Bos taurus MAP7 Microtubule associated protein 7

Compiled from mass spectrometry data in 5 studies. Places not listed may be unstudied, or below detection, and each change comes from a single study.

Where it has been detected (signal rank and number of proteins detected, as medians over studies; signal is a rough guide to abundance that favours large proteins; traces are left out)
• kidney  rank 1700 of 5200 (1 study)
• rumen epithelium  rank 1700 of 3000 (1 study)
• MDBK cells  rank 2000 of 3100 (1 study)
• MDBK cells (Bos taurus with Caprine alphaherpesvirus 1)  rank 2100 of 3100 (1 study)
• arcuate nucleus  rank 2500 of 4300 (1 study)

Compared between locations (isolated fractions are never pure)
• outer cortex region 1 vs outer cortex region 2, in soluble fraction of lens cortex fiber cells from bovine lenses: quantified only in OC2 (n=4)